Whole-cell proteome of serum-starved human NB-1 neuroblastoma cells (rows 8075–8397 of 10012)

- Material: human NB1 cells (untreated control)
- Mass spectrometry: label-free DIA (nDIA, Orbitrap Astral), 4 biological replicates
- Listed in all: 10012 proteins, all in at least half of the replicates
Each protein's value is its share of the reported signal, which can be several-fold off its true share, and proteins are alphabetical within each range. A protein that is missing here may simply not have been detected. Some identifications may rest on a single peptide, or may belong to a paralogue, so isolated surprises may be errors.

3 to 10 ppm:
symbol,description
AASDH,Beta-alanine-activating enzyme
ABCC10,ATP-binding cassette sub-family C member 10
ABHD14A,Protein ABHD14A
ACAP3,"Arf-GAP with coiled-coil, ANK repeat and PH domain-containing protein 3"
ACOX3,Peroxisomal acyl-coenzyme A oxidase 3
ACSF2,"Medium-chain acyl-CoA ligase ACSF2, mitochondrial"
ADCK5,Uncharacterized aarF domain-containing protein kinase 5
ADCY5,Adenylate cyclase type 5
AFMID,Kynurenine formamidase
AKAP5,A-kinase anchor protein 5
ALX1,ALX homeobox protein 1
ANKRD11,Ankyrin repeat domain-containing protein 11
ANKRD40,Ankyrin repeat domain-containing protein 40
AP5B1,AP-5 complex subunit beta-1
APBA1,Amyloid-beta A4 precursor protein-binding family A member 1
APC2,Adenomatous polyposis coli protein 2
ARHGAP31,Rho GTPase-activating protein 31
ARHGAP39,Rho GTPase-activating protein 39
ARHGEF28,Rho guanine nucleotide exchange factor 28
ARID3A,AT-rich interactive domain-containing protein 3A
ARL4C,ADP-ribosylation factor-like protein 4C
ARMCX4,Armadillo repeat-containing X-linked protein 4
ARMCX5,Armadillo repeat-containing X-linked protein 5
AUTS2,Autism susceptibility gene 2 protein
B4GALT5,"Beta-1,4-galactosyltransferase 5"
BCLAF3,BCLAF1 and THRAP3 family member 3
BDP1,Transcription factor TFIIIB component B'' homolog
BMPR2,Bone morphogenetic protein receptor type-2
C15orf61,Uncharacterized protein C15orf61
C2orf72,Uncharacterized protein C2orf72
C4orf46,Renal cancer differentiation gene 1 protein
CACNG4,Voltage-dependent calcium channel gamma-4 subunit
CARMIL3,"Capping protein, Arp2/3 and myosin-I linker protein 3"
CASP8AP2,CASP8-associated protein 2
CCDC138,Coiled-coil domain-containing protein 138
CCDC57,Coiled-coil domain-containing protein 57
CDC6,Cell division control protein 6 homolog
CDIN1,CDAN1-interacting nuclease 1
CDK11A,Cyclin-dependent kinase 11A
CDKN1A,Cyclin-dependent kinase inhibitor 1
CENPK,Centromere protein K
CENPP,Centromere protein P
CEP152,Centrosomal protein of 152 kDa
CEP20,Centrosomal protein 20
CETN3,Centrin-3
CHFR,E3 ubiquitin-protein ligase CHFR
CHRNB2,Neuronal acetylcholine receptor subunit beta-2
CHRNB4,Neuronal acetylcholine receptor subunit beta-4
CIBAR1,CBY1-interacting BAR domain-containing protein 1
CLK1,Dual specificity protein kinase CLK1
CNTN4,Contactin-4
CNTROB,Centrobin
COL5A1,Collagen alpha-1(V) chain
COLEC11,Collectin-11
CPXM1,Probable carboxypeptidase X1
CRYAB,Alpha-crystallin B chain
CTNND2,Catenin delta-2
CTU1,Cytoplasmic tRNA 2-thiolation protein 1
DDX11,ATP-dependent DNA helicase DDX11
DDX12P,Putative ATP-dependent DNA helicase DDX12
DEF8,Differentially expressed in FDCP 8 homolog
DGKQ,Diacylglycerol kinase theta
DIRAS2,GTP-binding protein Di-Ras2
DNASE1L1,Deoxyribonuclease-1-like 1
DNMT3B,DNA (cytosine-5)-methyltransferase 3B
DPH7,Diphthine methyltransferase
DRAM2,DNA damage-regulated autophagy modulator protein 2
EDEM1,ER degradation-enhancing alpha-mannosidase-like protein 1
EFCAB14,EF-hand calcium-binding domain-containing protein 14
ELK1,ETS domain-containing protein Elk-1
EME1,Structure-specific endonuclease subunit EME1
ENTPD6,Ectonucleoside triphosphate diphosphohydrolase 6
ENTR1,Endosome-associated-trafficking regulator 1
EPHB3,Ephrin type-B receptor 3
EVI5,Ecotropic viral integration site 5 protein homolog
EXT1,Exostosin-1
EZH1,Histone-lysine N-methyltransferase EZH1
FAM124A,Protein FAM124A
FAM133A,Protein FAM133A
FAM171A1,Protein FAM171A1
FAM185A,Protein FAM185A
FAN1,Fanconi-associated nuclease 1
FANCG,Fanconi anemia group G protein
FAT3,Protocadherin Fat 3
FBXL3,F-box/LRR-repeat protein 3
FBXL8,F-box/LRR-repeat protein 8
FBXO17,F-box only protein 17
FBXO41,F-box only protein 41
FERMT3,Fermitin family homolog 3
FHL3,Four and a half LIM domains protein 3
FIZ1,Flt3-interacting zinc finger protein 1
FLI1,Friend leukemia integration 1 transcription factor
FNIP1,Folliculin-interacting protein 1
FNIP2,Folliculin-interacting protein 2
FOXM1,Forkhead box protein M1
GABPB2,GA-binding protein subunit beta-2
GAS2L3,GAS2-like protein 3
GGT1,Glutathione hydrolase 1 proenzyme
GPBP1,Vasculin
GPSM2,G-protein-signaling modulator 2
GRIK3,"Glutamate receptor ionotropic, kainate 3"
GSAP,Gamma-secretase-activating protein
GSTM4,Glutathione S-transferase Mu 4
GTF3A,Transcription factor IIIA
H1-6,Histone H1t
HAGHL,Hydroxyacylglutathione hydrolase-like protein
HAND1,Heart- and neural crest derivatives-expressed protein 1
HCN3,Potassium/sodium hyperpolarization-activated cyclic nucleotide-gated channel 3
HEXD,Hexosaminidase D
HMGCR,3-hydroxy-3-methylglutaryl-coenzyme A reductase
HOXD10,Homeobox protein Hox-D10
HOXD11,Homeobox protein Hox-D11
HR,Lysine-specific demethylase hairless
HYAL2,Hyaluronidase-2
ICE1,Little elongation complex subunit 1
IDS,Iduronate 2-sulfatase
IFIT3,Interferon-induced protein with tetratricopeptide repeats 3
IGFALS,Insulin-like growth factor-binding protein complex acid labile subunit
IGSF21,Immunoglobulin superfamily member 21
IL11RA,Interleukin-11 receptor subunit alpha
IL6ST,Interleukin-6 receptor subunit beta
ILRUN,Protein ILRUN
ING4,Inhibitor of growth protein 4
ISL1,Insulin gene enhancer protein ISL-1
ITPRIPL2,"Inositol 1,4,5-trisphosphate receptor-interacting protein-like 2"
JRK,Jerky protein homolog
JTB,Protein JTB
KALRN,Kalirin
KAT2B,Histone acetyltransferase KAT2B
KCNQ2,Potassium voltage-gated channel subfamily KQT member 2
KCTD18,BTB/POZ domain-containing protein KCTD18
KCTD6,BTB/POZ domain-containing protein KCTD6
KIAA0586,Protein TALPID3
KLHL5,Kelch-like protein 5
KRT17,"Keratin, type I cytoskeletal 17"
KRT82,"Keratin, type II cuticular Hb2"
LDLRAP1,Low density lipoprotein receptor adapter protein 1
LIFR,Leukemia inhibitory factor receptor
LRP10,Low-density lipoprotein receptor-related protein 10
LRP5,Low-density lipoprotein receptor-related protein 5
LRRC8B,Volume-regulated anion channel subunit LRRC8B
LSM10,U7 snRNA-associated Sm-like protein LSm10
LZTS2,Leucine zipper putative tumor suppressor 2
MACIR,Macrophage immunometabolism regulator
MALT1,Mucosa-associated lymphoid tissue lymphoma translocation protein 1
MAPK8IP2,C-Jun-amino-terminal kinase-interacting protein 2
MARCHF11,E3 ubiquitin-protein ligase MARCHF11
MAST1,Microtubule-associated serine/threonine-protein kinase 1
MATN2,Matrilin-2
MCEE,"Methylmalonyl-CoA epimerase, mitochondrial"
MCM8,DNA helicase MCM8
MEGF8,Multiple epidermal growth factor-like domains protein 8
MFSD3,Major facilitator superfamily domain-containing protein 3
MFSD9,Major facilitator superfamily domain-containing protein 9
MID1IP1,Mid1-interacting protein 1
MIDN,Midnolin
MIGA1,Mitoguardin 1
MIGA2,Mitoguardin 2
MLH3,DNA mismatch repair protein Mlh3
MLXIP,MLX-interacting protein
MNX1,Motor neuron and pancreas homeobox protein 1
MOCS1,Molybdenum cofactor biosynthesis protein 1
MTERF1,"Transcription termination factor 1, mitochondrial"
MTRF1L,"Peptide chain release factor 1-like, mitochondrial"
MUS81,Structure-specific endonuclease subunit MUS81
MXD4,Max dimerization protein 4
NADK,NAD kinase
NBDY,Negative regulator of P-body association
NCOA1,Nuclear receptor coactivator 1
NECTIN1,Nectin-1
NPHP3,Nephrocystin-3
NRIP1,Nuclear receptor-interacting protein 1
NSD1,"Histone-lysine N-methyltransferase, H3 lysine-36 specific"
NUDT6,Nucleoside diphosphate-linked moiety X motif 6
NXT2,NTF2-related export protein 2
OAF,Out at first protein homolog
OGFOD2,2-oxoglutarate and iron-dependent oxygenase domain-containing protein 2
ORMDL2,ORM1-like protein 2
ORMDL3,ORM1-like protein 3
PAK3,Serine/threonine-protein kinase PAK 3
PALM3,Paralemmin-3
PAQR8,Membrane progestin receptor beta
PARD6A,Partitioning defective 6 homolog alpha
PARP10,Protein mono-ADP-ribosyltransferase PARP10
PASK,PAS domain-containing serine/threonine-protein kinase
PAX7,Paired box protein Pax-7
PCDH7,Protocadherin-7
PDCD7,Programmed cell death protein 7
PDE1C,"Dual specificity calcium/calmodulin-dependent 3',5'-cyclic nucleotide phosphodiesterase 1C"
PDE3A,"cGMP-inhibited 3',5'-cyclic phosphodiesterase 3A"
PEX2,Peroxisome biogenesis factor 2
PGBD3,PiggyBac transposable element-derived protein 3
PHOSPHO2,Pyridoxal phosphate phosphatase PHOSPHO2
PIAS3,E3 SUMO-protein ligase PIAS3
PIGN,GPI ethanolamine phosphate transferase 1
PIGQ,Phosphatidylinositol N-acetylglucosaminyltransferase subunit Q
PIK3C2B,Phosphatidylinositol 4-phosphate 3-kinase C2 domain-containing subunit beta
PJA1,E3 ubiquitin-protein ligase Praja-1
PLPP1,Phospholipid phosphatase 1
PNMA8A,Paraneoplastic antigen-like protein 8A
PNPLA3,1-acylglycerol-3-phosphate O-acyltransferase PNPLA3
PODXL2,Podocalyxin-like protein 2
POLR3G,DNA-directed RNA polymerase III subunit RPC7
POLR3H,DNA-directed RNA polymerase III subunit RPC8
POTEJ,POTE ankyrin domain family member J
PPFIA2,Liprin-alpha-2
PPM1M,Protein phosphatase 1M
PPP1R3F,Protein phosphatase 1 regulatory subunit 3F
PPP2R2B,Serine/threonine-protein phosphatase 2A 55 kDa regulatory subunit B beta isoform
PRADC1,Protease-associated domain-containing protein 1
PSRC1,Proline/serine-rich coiled-coil protein 1
PTX3,Pentraxin-related protein PTX3
PURG,Purine-rich element-binding protein gamma
RABL2A,Rab-like protein 2A
RAC2,Ras-related C3 botulinum toxin substrate 2
RAD51B,DNA repair protein RAD51 homolog 2
RAP1GAP,Rap1 GTPase-activating protein 1
RCN3,Reticulocalbin-3
REEP1,Receptor expression-enhancing protein 1
RFXANK,DNA-binding protein RFXANK
RHOF,Rho-related GTP-binding protein RhoF
RILPL2,RILP-like protein 2
RNF135,E3 ubiquitin-protein ligase RNF135
RNF34,E3 ubiquitin-protein ligase RNF34
ROR1,Inactive tyrosine-protein kinase transmembrane receptor ROR1
RTN2,Reticulon-2
RUSC2,AP-4 complex accessory subunit RUSC2
RXYLT1,Ribitol-5-phosphate xylosyltransferase 1
SARAF,Store-operated calcium entry-associated regulatory factor
SCARA3,Scavenger receptor class A member 3
SDCCAG8,Serologically defined colon cancer antigen 8
SEL1L3,Protein sel-1 homolog 3
SEMA3A,Semaphorin-3A
SENP5,Sentrin-specific protease 5
SETD5,Histone-lysine N-methyltransferase SETD5
SETD6,N-lysine methyltransferase SETD6
SETD9,SET domain-containing protein 9
SEZ6L,Seizure 6-like protein
SGSM1,Small G protein signaling modulator 1
SIPA1,Signal-induced proliferation-associated protein 1
SIRT7,NAD-dependent protein deacetylase sirtuin-7
SLAIN1,SLAIN motif-containing protein 1
SLC16A2,Monocarboxylate transporter 8
SLC22A5,Organic cation/carnitine transporter 2
SLC25A14,Brain mitochondrial carrier protein 1
SLC26A11,Sodium-independent sulfate anion transporter
SLC2A4,"Solute carrier family 2, facilitated glucose transporter member 4"
SLC35A5,UDP-sugar transporter protein SLC35A5
SLC35B1,Solute carrier family 35 member B1
SLC35C2,Solute carrier family 35 member C2
SLC38A9,Neutral amino acid transporter 9
SLC46A1,Proton-coupled folate transporter
SLC66A2,Solute carrier family 66 member 2
SLC6A8,Sodium- and chloride-dependent creatine transporter 1
SLC7A11,Cystine/glutamate transporter
SLC8A3,Sodium/calcium exchanger 3
SMIM10L1,Small integral membrane protein 10-like protein 1
SMYD2,N-lysine methyltransferase SMYD2
SNAPC4,snRNA-activating protein complex subunit 4
SOBP,Sine oculis-binding protein homolog
SORBS1,Sorbin and SH3 domain-containing protein 1
SPATA13,Spermatogenesis-associated protein 13
SPEG,Striated muscle preferentially expressed protein kinase
SPRYD3,SPRY domain-containing protein 3
SRF,Serum response factor
SRGAP3,SLIT-ROBO Rho GTPase-activating protein 3
SS18L1,Calcium-responsive transactivator
ST6GALNAC3,"Alpha-N-acetylgalactosaminide alpha-2,6-sialyltransferase 3"
STAC,SH3 and cysteine-rich domain-containing protein
STK33,Serine/threonine-protein kinase 33
STS,Steryl-sulfatase
STX3,Syntaxin-3
SYDE1,Rho GTPase-activating protein SYDE1
SYNDIG1,Synapse differentiation-inducing gene protein 1
TAB3,TGF-beta-activated kinase 1 and MAP3K7-binding protein 3
TADA2A,Transcriptional adapter 2-alpha
TADA2B,Transcriptional adapter 2-beta
TBC1D12,TBC1 domain family member 12
TERF1,Telomeric repeat-binding factor 1
TESC,Calcineurin B homologous protein 3
TGIF2,Homeobox protein TGIF2
TMEM129,E3 ubiquitin-protein ligase TM129
TMEM138,Transmembrane protein 138
TMEM147,BOS complex subunit TMEM147
TMEM178B,Transmembrane protein 178B
TMEM248,Transmembrane protein 248
TMTC1,Protein O-mannosyl-transferase TMTC1
TPGS1,Tubulin polyglutamylase complex subunit 1
TRAF7,E3 ubiquitin-protein ligase TRAF7
TRAPPC14,Trafficking protein particle complex subunit 14
TSKU,Tsukushi
TSPAN6,Tetraspanin-6
TSPYL4,Testis-specific Y-encoded-like protein 4
TTC14,Tetratricopeptide repeat protein 14
TTC31,Tetratricopeptide repeat protein 31
TXNL4B,Thioredoxin-like protein 4B
UBOX5,RING finger protein 37
UBXN2B,UBX domain-containing protein 2B
USP6NL,USP6 N-terminal-like protein
UTRN,Utrophin
VRK3,Serine/threonine-protein kinase VRK3
WASF3,Actin-binding protein WASF3
WDR25,WD repeat-containing protein 25
WDR5B,WD repeat-containing protein 5B
WDR83OS,PAT complex subunit Asterix
WHR1,Winged helix repair factor 1
WNK3,Serine/threonine-protein kinase WNK3
WWC1,Protein KIBRA
ZBTB14,Zinc finger and BTB domain-containing protein 14
ZBTB5,Zinc finger and BTB domain-containing protein 5
ZC3H12C,Probable ribonuclease ZC3H12C
ZDHHC7,Palmitoyltransferase ZDHHC7
ZFP64,Zinc finger protein 64
ZKSCAN4,Zinc finger protein with KRAB and SCAN domains 4
ZNF121,Zinc finger protein 121
ZNF189,Zinc finger protein 189
ZNF595,Zinc finger protein 595
ZNF597,Zinc finger protein 597
ZNF608,Zinc finger protein 608
ZNF620,Zinc finger protein 620
ZNF749,Zinc finger protein 749
ZSCAN26,Zinc finger and SCAN domain-containing protein 26
ZZZ3,ZZ-type zinc finger-containing protein 3